DG 28:1

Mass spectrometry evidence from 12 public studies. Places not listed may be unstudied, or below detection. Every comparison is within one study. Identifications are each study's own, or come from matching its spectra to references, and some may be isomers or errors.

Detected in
- subcutaneous adipose tissue (Homo sapiens) [2 studies]
- eggs (Aedes albopictus) [1 study]
- head (Drosophila melanogaster) [1 study]
- blood plasma (Homo sapiens) [1 study]
- blood serum (Homo sapiens) [1 study]
- Huh7 cells (Homo sapiens) [1 study]
- Huh-7 Lok cells (Homo sapiens) [1 study]
- visceral adipose tissue (Homo sapiens) [1 study]
- epididymal adipose tissue (Mus musculus) [1 study]
- kidney (Mus musculus) [1 study]
- inguinal adipose tissue (Mus musculus) [1 study]
- perigonadal adipose tissue (Mus musculus) [1 study]
- blood plasma (Rattus norvegicus) [1 study]
- distal colon (Rattus norvegicus) [1 study]
- colon (Rattus norvegicus) [1 study]
- intestinal neoplasm (Rattus norvegicus) [1 study]